# Bos taurus WARS2 (Tryptophan--tRNA ligase, mitochondrial)

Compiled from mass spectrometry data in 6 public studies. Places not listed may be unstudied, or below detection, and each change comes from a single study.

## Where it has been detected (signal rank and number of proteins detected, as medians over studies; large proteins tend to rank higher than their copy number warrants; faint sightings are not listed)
4-6 cell embryo  #730 of 1600 (1 study)
8-12 cell embryo  #810 of 1600 (1 study)
sperm  #880 of 1700 (3 studies, 810 to 1000)
myoblasts  #2000 of 4800 (1 study)
kidney  #3200 of 5200 (1 study)

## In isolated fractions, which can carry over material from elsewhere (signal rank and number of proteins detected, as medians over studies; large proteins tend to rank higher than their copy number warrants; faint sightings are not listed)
seminal plasma, extracellular vesicles  #280 of 1800 (1 study)

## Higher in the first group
conventional differentiation medium vs undifferentiated myoblasts in myoblast medium — primary bovine myoblast lines derived from skeletal muscle and expanded in culture — 1.8x (n=2)